**alpha-Muricholic acid**

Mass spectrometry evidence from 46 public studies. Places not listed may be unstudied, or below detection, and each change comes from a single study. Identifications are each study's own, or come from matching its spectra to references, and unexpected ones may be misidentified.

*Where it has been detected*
feces (Mus musculus)  5 studies
liver (Mus musculus)  5 studies
cecal contents (Mus musculus)  5 studies
feces (Homo sapiens)  3 studies
blood serum (Homo sapiens)  3 studies
blood plasma (Mus musculus)  3 studies
blood serum (Mus musculus)  3 studies
right ventricle (Rattus norvegicus)  2 studies
blood plasma (Rattus norvegicus)  2 studies
feces (microbial community with Homo sapiens)  2 studies
feces (Callithrix jacchus)  1 study
cecum (Gallus gallus with Campylobacter jejuni)  1 study
duodenum (Homo sapiens with microbial community)  1 study
jejunum (Homo sapiens with microbial community)  1 study
urine (Homo sapiens)  1 study
blood serum (Macaca fascicularis)  1 study
hepatic portal vein serum (Macaca fascicularis)  1 study
gut contents (Mus musculus)  1 study
stool (Mus musculus)  1 study
small intestine contents (Mus musculus)  1 study
ileum (Mus musculus)  1 study
blood (Mus musculus)  1 study
colon contents (Mus musculus)  1 study
cecal contents (Mus musculus with Lactiplantibacillus plantarum)  1 study
colon mucosa (Mus musculus)  1 study
proximal small intestine contents (Mus musculus)  1 study
mid small intestine contents (Mus musculus)  1 study
distal small intestine contents (Mus musculus)  1 study
feces (Mus musculus with Limosilactobacillus reuteri)  1 study
gallbladder (Mus musculus)  1 study
intestine (Mus musculus)  1 study
cecum (Rattus norvegicus)  1 study
blood serum (Rattus norvegicus)  1 study
hippocampus (Rattus norvegicus)  1 study
gastrocnemius muscle (Rattus norvegicus)  1 study
lung (Rattus norvegicus)  1 study
liver (Rattus norvegicus)  1 study
brown adipose tissue (Rattus norvegicus)  1 study
white adipose tissue (Rattus norvegicus)  1 study
kidney (Rattus norvegicus)  1 study
heart (Rattus norvegicus)  1 study
feces (microbial community with Mus musculus)  1 study

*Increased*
high-fat diet (placebo water) vs chow diet [cecal contents of C57BL/6J mice]: 2.1× (n=3)
restraint stress (collected 45 min later) vs naive [caecal contents of adult male conventional C57BL/6J mice]: 2.3× (n=7)
antibiotic cocktail vs no antibiotics, in diet-induced obesity [cecum of male Wistar rats]: 13× (n=6)
Crohn's disease vs non-IBD controls [human stool samples]: 15× (n=56)
GUT-103 therapy after EER colonization vs EER alone [feces of gnotobiotic Il10-deficient mice colonized with defined bacterial strains]: 56× (n=8)
GUT-103 prevention before EER colonization vs EER alone [feces of gnotobiotic Il10-deficient mice colonized with defined bacterial strains]: 44× (n=7)
colorectal adenoma vs healthy controls [human feces]: 4.1× (n=30)

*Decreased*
antibiotic cocktail vs no antibiotics, in lean rats [blood serum of male Wistar rats]: 17× (n=5)
high-fat diet (placebo water) vs chow diet [cecal contents of 129S1/SvImJ mice]: 4.5× (n=4)
metronidazole vs placebo, both on high-fat diet [cecal contents of 129S1/SvImJ mice]: 22× (n=4)
metronidazole vs placebo, both on high-fat diet [cecal contents of 129S6/SvEvTac mice]: 50× (n=4)
vancomycin vs placebo, both on high-fat diet [cecal contents of 129S6/SvEvTac mice]: quantified only in 129T HFD placebo (n=4)
metronidazole vs placebo, both on high-fat diet [cecal contents of C57BL/6J mice]: 86× (n=4)
amoxicillin vs vehicle [luminal contents of the cecum of C57BL/6 mice]: 64× (n=6)
129S1 vs C57BL/6J [cecal contents of male 129S1 mice fed a high-fat diet vs cecal contents of male C57BL/6J mice fed a high-fat diet]: 2.1× (n=6)
cefoperazone vs vehicle [cecum contents of mice]: 22× (n=5)
cefoperazone vs vehicle [colon contents of mice]: 45× (n=5)
amoxicillin vs vehicle [luminal contents of the colon of C57BL/6 mice]: 72× (n=5)
amoxicillin vs vehicle [luminal contents of the distal small intestine of C57BL/6 mice]: 190× (n=6)
cefoperazone vs vehicle [duodenum contents of mice]: 5.9× (n=5)
germ-free vs conventionally raised, both treated with water [feces of mice]: 18× (n=4)
cefoperazone (10 days, no recovery) vs no antibiotics [intestinal contents of female mice]: 670× (n=5)
clindamycin vs no antibiotics [intestinal contents of female mice]: 110× (n=5)
vancomycin vs no antibiotics [intestinal contents of female mice]: 230× (n=6)
cefoperazone (10 days, no recovery) vs no antibiotics [intestinal contents of male mice]: 360× (n=5)
clindamycin vs no antibiotics [intestinal contents of male mice]: 600× (n=6)
cefoperazone vs vehicle [ileum contents of mice]: 110× (n=5)
cefoperazone vs vehicle [jejunum contents of mice]: 63× (n=5)
hepatocyte TCF7L2 DNA-binding domain deletion vs wild type, both on a choline-deficient high-fat diet [liver of mice]: 1.5× (n=8)
amoxicillin vs vehicle [luminal contents of the mid small intestine of C57BL/6 mice]: 24× (n=6)
amoxicillin vs vehicle [luminal contents of the proximal small intestine of C57BL/6 mice]: 110× (n=6)
amoxicillin vs vehicle [luminal contents of the stomach of C57BL/6 mice]: 16× (n=6)
cefoperazone vs vehicle [stool of mice]: 97× (n=5)